== His repressor (SAOUHSC_02125) in Staphylococcus aureus [Q2G1Y1] ==

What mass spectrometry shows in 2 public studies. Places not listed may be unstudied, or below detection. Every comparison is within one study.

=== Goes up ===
monensin-resistant mutant 1 vs susceptible parent strain — Staphylococcus aureus USA300 JE2 strains grown in Mueller-Hinton broth — 2.1-fold (n=2)
monensin-resistant mutant 2 vs susceptible parent strain — Staphylococcus aureus USA300 JE2 strains grown in Mueller-Hinton broth — 1.7-fold (n=2)
monensin-resistant mutant 3 vs susceptible parent strain — Staphylococcus aureus USA300 JE2 strains grown in Mueller-Hinton broth — 1.4-fold (n=2)
monensin-resistant mutant 4 vs susceptible parent strain — Staphylococcus aureus USA300 JE2 strains grown in Mueller-Hinton broth — 1.6-fold (n=2)
3.13 µM I16 vs DMSO, stationary phase — Staphylococcus aureus NCTC 8325 cultures in stationary growth phase — 1.6-fold (n=3)